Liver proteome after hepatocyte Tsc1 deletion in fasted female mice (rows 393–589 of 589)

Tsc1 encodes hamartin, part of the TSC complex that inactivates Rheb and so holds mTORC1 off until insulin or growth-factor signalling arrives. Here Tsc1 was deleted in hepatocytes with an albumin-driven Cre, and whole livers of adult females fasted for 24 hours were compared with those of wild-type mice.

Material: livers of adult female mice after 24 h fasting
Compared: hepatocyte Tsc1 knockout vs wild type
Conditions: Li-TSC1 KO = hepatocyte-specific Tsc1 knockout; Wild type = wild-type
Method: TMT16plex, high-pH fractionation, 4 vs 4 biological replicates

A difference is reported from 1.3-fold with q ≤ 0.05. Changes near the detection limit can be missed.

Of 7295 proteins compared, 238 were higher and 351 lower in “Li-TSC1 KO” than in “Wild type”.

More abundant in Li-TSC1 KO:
{"gene": "Ap5m1", "protein name": "AP-5 complex subunit mu-1", "fold": "1.3-fold"}
{"gene": "Lima1", "protein name": "LIM domain and actin-binding protein 1", "fold": "1.3-fold"}
{"gene": "Rpa1", "protein name": "Replication protein A 70 kDa DNA-binding subunit", "fold": "1.3-fold"}
{"gene": "Arl6", "protein name": "ADP-ribosylation factor-like protein 6", "fold": "1.3-fold"}
{"gene": "Lrrfip1", "protein name": "Leucine-rich repeat flightless-interacting protein 1", "fold": "1.3-fold"}
{"gene": "Agrn", "protein name": "Agrin", "fold": "1.3-fold"}
{"gene": "Atp6v1c1", "protein name": "V-type proton ATPase subunit C 1", "fold": "1.3-fold"}
{"gene": "Col5a2", "protein name": "Collagen alpha-2(V) chain", "fold": "1.3-fold"}
{"gene": "Serpina3n", "protein name": "Serine protease inhibitor A3N", "fold": "1.3-fold"}
{"gene": "Cd36", "protein name": "Platelet glycoprotein 4", "fold": "1.3-fold"}
{"gene": "Me2", "protein name": "NAD-dependent malic enzyme, mitochondrial", "fold": "1.3-fold"}
{"gene": "Pck2", "protein name": "Phosphoenolpyruvate carboxykinase [GTP], mitochondrial", "fold": "1.3-fold"}
{"gene": "Tmem43", "protein name": "Transmembrane protein 43", "fold": "1.3-fold"}
{"gene": "Hlcs", "protein name": "Biotin--protein ligase", "fold": "1.3-fold"}
{"gene": "Dcp1b", "protein name": "mRNA-decapping enzyme 1B", "fold": "1.3-fold"}
{"gene": "Vil1", "protein name": "Villin-1", "fold": "1.3-fold"}
{"gene": "Mfsd1", "protein name": "Lysosomal dipeptide transporter MFSD1", "fold": "1.3-fold"}
{"gene": "Nhsl3", "protein name": "NHS-like protein 3", "fold": "1.3-fold"}
{"gene": "Sdc4", "protein name": "Syndecan-4", "fold": "1.3-fold"}
{"gene": "Tgfbrap1", "protein name": "Transforming growth factor-beta receptor-associated protein 1", "fold": "1.3-fold"}
{"gene": "Stmn1", "protein name": "Stathmin", "fold": "1.3-fold"}
{"gene": "Lacc1", "protein name": "Purine nucleoside phosphorylase LACC1", "fold": "1.3-fold"}
{"gene": "Baat", "protein name": "Bile acid-CoA:amino acid N-acyltransferase", "fold": "1.3-fold"}
{"gene": "Mcrip2", "protein name": "MAPK regulated corepressor interacting protein 2", "fold": "1.3-fold"}
{"gene": "Tgfbi", "protein name": "Transforming growth factor-beta-induced protein ig-h3", "fold": "1.3-fold"}
{"gene": "Itga3", "protein name": "Integrin alpha-3", "fold": "1.3-fold"}
{"gene": "Dennd3", "protein name": "DENN domain-containing protein 3", "fold": "1.3-fold"}
{"gene": "Q91Z58", "protein name": "Uncharacterized protein C6orf132 homolog", "fold": "1.3-fold"}
{"gene": "Cep170b", "protein name": "Centrosomal protein of 170 kDa protein B", "fold": "1.3-fold"}
{"gene": "Cfap36", "protein name": "Cilia- and flagella-associated protein 36", "fold": "1.3-fold"}
{"gene": "Rab23", "protein name": "Ras-related protein Rab-23", "fold": "1.3-fold"}
{"gene": "Ivns1abp", "protein name": "Influenza virus NS1A-binding protein homolog", "fold": "1.3-fold"}
{"gene": "Psmd9", "protein name": "26S proteasome non-ATPase regulatory subunit 9", "fold": "1.3-fold"}
{"gene": "Ckb", "protein name": "Creatine kinase B-type", "fold": "1.3-fold"}
{"gene": "Col18a1", "protein name": "Collagen alpha-1(XVIII) chain", "fold": "1.3-fold"}
{"gene": "Basp1", "protein name": "Brain acid soluble protein 1", "fold": "1.3-fold"}
{"gene": "Pcnp", "protein name": "PEST proteolytic signal-containing nuclear protein", "fold": "1.3-fold"}
{"gene": "Fabp2", "protein name": "Fatty acid-binding protein, intestinal", "fold": "1.3-fold"}
{"gene": "Cyfip2", "protein name": "Cytoplasmic FMR1-interacting protein 2", "fold": "1.3-fold"}
{"gene": "Tdrd7", "protein name": "Tudor domain-containing protein 7", "fold": "1.3-fold"}
{"gene": "Vim", "protein name": "Vimentin", "fold": "1.3-fold"}
{"gene": "Serpinb6b", "protein name": "NK13", "fold": "1.3-fold"}

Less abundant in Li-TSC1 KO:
{"gene": "Aass", "name": "Alpha-aminoadipic semialdehyde synthase, mitochondrial", "fold": "1.4-fold"}
{"gene": "Dtymk", "name": "Thymidylate kinase", "fold": "1.4-fold"}
{"gene": "Mtg2", "name": "Mitochondrial ribosome-associated GTPase 2", "fold": "1.4-fold"}
{"gene": "Acnat2", "name": "Acyl-coenzyme A amino acid N-acyltransferase 2", "fold": "1.4-fold"}
{"gene": "Pex16", "name": "Peroxisomal membrane protein PEX16", "fold": "1.4-fold"}
{"gene": "Slc10a1", "name": "Hepatic sodium/bile acid cotransporter", "fold": "1.4-fold"}
{"gene": "Cebpb", "name": "CCAAT/enhancer-binding protein beta", "fold": "1.4-fold"}
{"gene": "Cox6a1", "name": "Cytochrome c oxidase subunit 6A1, mitochondrial", "fold": "1.4-fold"}
{"gene": "Igkv1-135", "name": "Immunoglobulin kappa variable 1-135", "fold": "1.4-fold"}
{"gene": "Cyp4a14", "name": "Cytochrome P450 4A14", "fold": "1.4-fold"}
{"gene": "Vnn3", "name": "Vascular non-inflammatory molecule 3", "fold": "1.4-fold"}
{"gene": "Bnip3", "name": "BCL2/adenovirus E1B 19 kDa protein-interacting protein 3", "fold": "1.4-fold"}
{"gene": "Dmgdh", "name": "Dimethylglycine dehydrogenase, mitochondrial", "fold": "1.4-fold"}
{"gene": "Tdrkh", "name": "Tudor and KH domain-containing protein", "fold": "1.4-fold"}
{"gene": "Fgg", "name": "Fibrinogen gamma chain", "fold": "1.4-fold"}
{"gene": "Ecm1", "name": "Extracellular matrix protein 1", "fold": "1.4-fold"}
{"gene": "Rdh9", "name": "Cis-retinol/androgen dehydrogenase type 3", "fold": "1.4-fold"}
{"gene": "Ces2c", "name": "Acylcarnitine hydrolase", "fold": "1.4-fold"}
{"gene": "Glb1l", "name": "Beta-galactosidase-1-like protein", "fold": "1.4-fold"}
{"gene": "Dynll1", "name": "Dynein light chain 1, cytoplasmic", "fold": "1.4-fold"}
{"gene": "Txnrd2", "name": "Thioredoxin reductase 2, mitochondrial", "fold": "1.4-fold"}
{"gene": "Fcn1", "name": "Ficolin-1", "fold": "1.4-fold"}
{"gene": "Tmem143", "name": "Transmembrane protein 143", "fold": "1.4-fold"}
{"gene": "Slc30a10", "name": "Calcium/manganese antiporter SLC30A10", "fold": "1.4-fold"}
{"gene": "Plbd1", "name": "Phospholipase B-like 1", "fold": "1.4-fold"}
{"gene": "Ldha", "name": "L-lactate dehydrogenase A chain", "fold": "1.4-fold"}
{"gene": "Nme6", "name": "Nucleoside diphosphate kinase 6", "fold": "1.4-fold"}
{"gene": "Etfa", "name": "Electron transfer flavoprotein subunit alpha, mitochondrial", "fold": "1.4-fold"}
{"gene": "Cpt2", "name": "Carnitine O-palmitoyltransferase 2, mitochondrial", "fold": "1.4-fold"}
{"gene": "Pip5k1a", "name": "Phosphatidylinositol 4-phosphate 5-kinase type-1 alpha", "fold": "1.4-fold"}
{"gene": "Impa2", "name": "Inositol monophosphatase 2", "fold": "1.4-fold"}
{"gene": "Man2b2", "name": "Epididymis-specific alpha-mannosidase", "fold": "1.4-fold"}
{"gene": "Glud1", "name": "Glutamate dehydrogenase 1, mitochondrial", "fold": "1.4-fold"}
{"gene": "Q8VE95", "name": "UPF0598 protein C8orf82 homolog", "fold": "1.4-fold"}
{"gene": "Apod", "name": "Apolipoprotein D", "fold": "1.4-fold"}
{"gene": "Tha1", "name": "L-threonine aldolase", "fold": "1.4-fold"}
{"gene": "Clcn2", "name": "Chloride channel protein 2", "fold": "1.4-fold"}
{"gene": "Ctsk", "name": "Cathepsin K", "fold": "1.4-fold"}
{"gene": "Gda", "name": "Guanine deaminase", "fold": "1.4-fold"}
{"gene": "Cmah", "name": "Cytidine monophosphate-N-acetylneuraminic acid hydroxylase", "fold": "1.4-fold"}
{"gene": "Mmab", "name": "Corrinoid adenosyltransferase MMAB", "fold": "1.4-fold"}
{"gene": "Aldh1a7", "name": "Aldehyde dehydrogenase, cytosolic 1", "fold": "1.4-fold"}
{"gene": "Hdhd3", "name": "Haloacid dehalogenase-like hydrolase domain-containing protein 3", "fold": "1.4-fold"}
{"gene": "Smug1", "name": "Single-strand selective monofunctional uracil DNA glycosylase", "fold": "1.4-fold"}
{"gene": "Adh4", "name": "All-trans-retinol dehydrogenase [NAD(+)] ADH4", "fold": "1.4-fold"}
{"gene": "Cyp2d10", "name": "Cytochrome P450 2D10", "fold": "1.4-fold"}
{"gene": "Acadm", "name": "Medium-chain specific acyl-CoA dehydrogenase, mitochondrial", "fold": "1.4-fold"}
{"gene": "Acox1", "name": "Peroxisomal acyl-coenzyme A oxidase 1", "fold": "1.4-fold"}
{"gene": "Keg1", "name": "Glycine N-acyltransferase-like protein Keg1", "fold": "1.4-fold"}
{"gene": "Pzp", "name": "Pregnancy zone protein", "fold": "1.4-fold"}
{"gene": "Ppt2", "name": "Lysosomal thioesterase PPT2", "fold": "1.4-fold"}
{"gene": "Adipoq", "name": "Adiponectin", "fold": "1.4-fold"}
{"gene": "Glb1", "name": "Beta-galactosidase", "fold": "1.4-fold"}
{"gene": "Gtpbp10", "name": "GTP-binding protein 10", "fold": "1.4-fold"}
{"gene": "Taf6l", "name": "TAF6-like RNA polymerase II p300/CBP-associated factor-associated factor 65 kDa subunit 6L", "fold": "1.4-fold"}
{"gene": "Nudt1", "name": "Oxidized purine nucleoside triphosphate hydrolase", "fold": "1.4-fold"}
{"gene": "Abhd6", "name": "Monoacylglycerol lipase ABHD6", "fold": "1.4-fold"}
{"gene": "Cpq", "name": "Carboxypeptidase Q", "fold": "1.4-fold"}
{"gene": "Etnk2", "name": "Ethanolamine kinase 2", "fold": "1.4-fold"}
{"gene": "Ak4", "name": "Adenylate kinase 4, mitochondrial", "fold": "1.4-fold"}
{"gene": "Afmid", "name": "Kynurenine formamidase", "fold": "1.4-fold"}
{"gene": "Smpdl3a", "name": "Cyclic GMP-AMP phosphodiesterase SMPDL3A", "fold": "1.4-fold"}
{"gene": "Mpst", "name": "3-mercaptopyruvate sulfurtransferase", "fold": "1.3-fold"}
{"gene": "Ecel1", "name": "Endothelin-converting enzyme-like 1", "fold": "1.3-fold"}
{"gene": "Tspan14", "name": "Tetraspanin-14", "fold": "1.3-fold"}
{"gene": "Yod1", "name": "Ubiquitin thioesterase OTU1", "fold": "1.3-fold"}
{"gene": "Mvb12a", "name": "Multivesicular body subunit 12A", "fold": "1.3-fold"}
{"gene": "Ctsh", "name": "Pro-cathepsin H", "fold": "1.3-fold"}
{"gene": "Dcxr", "name": "L-xylulose reductase", "fold": "1.3-fold"}
{"gene": "Vtn", "name": "Vitronectin", "fold": "1.3-fold"}
{"gene": "Stard10", "name": "START domain-containing protein 10", "fold": "1.3-fold"}
{"gene": "Sdr42e1", "name": "Short-chain dehydrogenase/reductase family 42E member 1", "fold": "1.3-fold"}
{"gene": "Lpin1", "name": "Phosphatidate phosphatase LPIN1", "fold": "1.3-fold"}
{"gene": "Ceacam1", "name": "Cell adhesion molecule CEACAM1", "fold": "1.3-fold"}
{"gene": "Ces1c", "name": "Carboxylesterase 1C", "fold": "1.3-fold"}
{"gene": "Ociad2", "name": "OCIA domain-containing protein 2", "fold": "1.3-fold"}
{"gene": "Gtpbp6", "name": "Putative GTP-binding protein 6", "fold": "1.3-fold"}
{"gene": "Nutf2", "name": "Nuclear transport factor 2", "fold": "1.3-fold"}
{"gene": "Mtfp1", "name": "Mitochondrial fission process protein 1", "fold": "1.3-fold"}
{"gene": "Ifi30", "name": "Gamma-interferon-inducible lysosomal thiol reductase", "fold": "1.3-fold"}
{"gene": "Fga", "name": "Fibrinogen alpha chain", "fold": "1.3-fold"}
{"gene": "Gfra1", "name": "GDNF family receptor alpha-1", "fold": "1.3-fold"}
{"gene": "Steap4", "name": "Metalloreductase STEAP4", "fold": "1.3-fold"}
{"gene": "C7", "name": "Complement component C7", "fold": "1.3-fold"}
{"gene": "Gamt", "name": "Guanidinoacetate N-methyltransferase", "fold": "1.3-fold"}
{"gene": "Mgam", "name": "Sucrase-isomaltase, intestinal", "fold": "1.3-fold"}
{"gene": "Iglc2", "name": "Ig lambda-2 chain C region", "fold": "1.3-fold"}
{"gene": "Snx15", "name": "Sorting nexin-15", "fold": "1.3-fold"}
{"gene": "Hacl1", "name": "2-hydroxyacyl-CoA lyase 1", "fold": "1.3-fold"}
{"gene": "Gpat4", "name": "Glycerol-3-phosphate acyltransferase 4", "fold": "1.3-fold"}
{"gene": "Ephb4", "name": "Ephrin type-B receptor 4", "fold": "1.3-fold"}
{"gene": "Mien1", "name": "Migration and invasion enhancer 1", "fold": "1.3-fold"}
{"gene": "Vwa8", "name": "von Willebrand factor A domain-containing protein 8", "fold": "1.3-fold"}
{"gene": "Cd163", "name": "Scavenger receptor cysteine-rich type 1 protein M130", "fold": "1.3-fold"}
{"gene": "Hibadh", "name": "3-hydroxyisobutyrate dehydrogenase, mitochondrial", "fold": "1.3-fold"}
{"gene": "Etfb", "name": "Electron transfer flavoprotein subunit beta", "fold": "1.3-fold"}
{"gene": "Slc43a1", "name": "Large neutral amino acids transporter small subunit 3", "fold": "1.3-fold"}
{"gene": "Adtrp", "name": "Androgen-dependent TFPI-regulating protein", "fold": "1.3-fold"}
{"gene": "Slc38a4", "name": "Sodium-coupled neutral amino acid transporter 4", "fold": "1.3-fold"}
{"gene": "Slc25a10", "name": "Mitochondrial dicarboxylate carrier", "fold": "1.3-fold"}
{"gene": "Pmvk", "name": "Phosphomevalonate kinase", "fold": "1.3-fold"}
{"gene": "Cyp4f15", "name": "Cytochrome P450 CYP4F15", "fold": "1.3-fold"}
{"gene": "Pla2g7", "name": "Platelet-activating factor acetylhydrolase", "fold": "1.3-fold"}
{"gene": "Sgsh", "name": "Heparan N-sulfatase", "fold": "1.3-fold"}
{"gene": "Etfrf1", "name": "Electron transfer flavoprotein regulatory factor 1", "fold": "1.3-fold"}
{"gene": "Acaa1b", "name": "3-ketoacyl-CoA thiolase B, peroxisomal", "fold": "1.3-fold"}
{"gene": "Ctla2a", "name": "Protein CTLA-2-alpha", "fold": "1.3-fold"}
{"gene": "Slc2a9", "name": "Solute carrier family 2, facilitated glucose transporter member 9", "fold": "1.3-fold"}
{"gene": "Aldh4a1", "name": "Delta-1-pyrroline-5-carboxylate dehydrogenase, mitochondrial", "fold": "1.3-fold"}
{"gene": "Pkp1", "name": "Plakophilin-1", "fold": "1.3-fold"}
{"gene": "Ighg2b", "name": "Immunoglobulin heavy constant gamma 2B", "fold": "1.3-fold"}
{"gene": "Pgghg", "name": "Protein-glucosylgalactosylhydroxylysine glucosidase", "fold": "1.3-fold"}
{"gene": "Mpv17l", "name": "Mpv17-like protein", "fold": "1.3-fold"}
{"gene": "St3gal5", "name": "Lactosylceramide alpha-2,3-sialyltransferase", "fold": "1.3-fold"}
{"gene": "Nlrx1", "name": "NLR family member X1", "fold": "1.3-fold"}
{"gene": "Ncald", "name": "Neurocalcin-delta", "fold": "1.3-fold"}
{"gene": "Slc6a13", "name": "Sodium- and chloride-dependent GABA transporter 2", "fold": "1.3-fold"}
{"gene": "Ugt1a1", "name": "UDP-glucuronosyltransferase 1A1", "fold": "1.3-fold"}
{"gene": "Dazap1", "name": "DAZ-associated protein 1", "fold": "1.3-fold"}
{"gene": "Ldhd", "name": "Probable D-lactate dehydrogenase, mitochondrial", "fold": "1.3-fold"}
{"gene": "Lhpp", "name": "Phospholysine phosphohistidine inorganic pyrophosphate phosphatase", "fold": "1.3-fold"}
{"gene": "Acp5", "name": "Tartrate-resistant acid phosphatase type 5", "fold": "1.3-fold"}
{"gene": "Fgb", "name": "Fibrinogen beta chain", "fold": "1.3-fold"}
{"gene": "Serhl", "name": "Serine hydrolase-like protein", "fold": "1.3-fold"}
{"gene": "Cdo1", "name": "Cysteine dioxygenase type 1", "fold": "1.3-fold"}
{"gene": "Acsf2", "name": "Medium-chain acyl-CoA ligase ACSF2, mitochondrial", "fold": "1.3-fold"}
{"gene": "Oxsm", "name": "3-oxoacyl-[acyl-carrier-protein] synthase, mitochondrial", "fold": "1.3-fold"}
{"gene": "Nceh1", "name": "Neutral cholesterol ester hydrolase 1", "fold": "1.3-fold"}
{"gene": "Parvb", "name": "Beta-parvin", "fold": "1.3-fold"}
{"gene": "Creb3l3", "name": "Cyclic AMP-responsive element-binding protein 3-like protein 3", "fold": "1.3-fold"}
{"gene": "Psmb5", "name": "Proteasome subunit beta type-5", "fold": "1.3-fold"}
{"gene": "Apcs", "name": "Serum amyloid P-component", "fold": "1.3-fold"}
{"gene": "Hyal1", "name": "Hyaluronidase-1", "fold": "1.3-fold"}
{"gene": "Plek", "name": "Pleckstrin", "fold": "1.3-fold"}
{"gene": "Ptgr3", "name": "Prostaglandin reductase-3", "fold": "1.3-fold"}
{"gene": "Ces1e", "name": "Carboxylesterase 1E", "fold": "1.3-fold"}
{"gene": "Tkfc", "name": "Triokinase/FMN cyclase", "fold": "1.3-fold"}
{"gene": "Ugt2b17", "name": "UDP-glucuronosyltransferase 2B17", "fold": "1.3-fold"}
{"gene": "C1ra/C1rb", "name": "Complement C1r-A subcomponent", "fold": "1.3-fold"}
{"gene": "Slc25a20", "name": "Mitochondrial carnitine/acylcarnitine carrier protein", "fold": "1.3-fold"}
{"gene": "Sod3", "name": "Extracellular superoxide dismutase [Cu-Zn]", "fold": "1.3-fold"}
{"gene": "Hao1", "name": "2-Hydroxyacid oxidase 1", "fold": "1.3-fold"}
{"gene": "Dhrs11", "name": "Dehydrogenase/reductase SDR family member 11", "fold": "1.3-fold"}
{"gene": "Gm4952", "name": "Glycine N-acyltransferase-like protein", "fold": "1.3-fold"}
{"gene": "Ndufaf6", "name": "NADH dehydrogenase (ubiquinone) complex I, assembly factor 6", "fold": "1.3-fold"}
{"gene": "Gba1", "name": "Lysosomal acid glucosylceramidase", "fold": "1.3-fold"}
{"gene": "Serpina3m", "name": "Serine protease inhibitor A3M", "fold": "1.3-fold"}
{"gene": "Plin2", "name": "Perilipin-2", "fold": "1.3-fold"}
{"gene": "Inmt", "name": "Indolethylamine N-methyltransferase", "fold": "1.3-fold"}
{"gene": "Cmas", "name": "N-acylneuraminate cytidylyltransferase", "fold": "1.3-fold"}
{"gene": "Tmem205", "name": "Transmembrane protein 205", "fold": "1.3-fold"}
{"gene": "Timp3", "name": "Metalloproteinase inhibitor 3", "fold": "1.3-fold"}
{"gene": "Atp1b1", "name": "Sodium/potassium-transporting ATPase subunit beta-1", "fold": "1.3-fold"}
{"gene": "Akr1c6", "name": "Estradiol 17 beta-dehydrogenase 5", "fold": "1.3-fold"}
{"gene": "Abcd3", "name": "ATP-binding cassette sub-family D member 3", "fold": "1.3-fold"}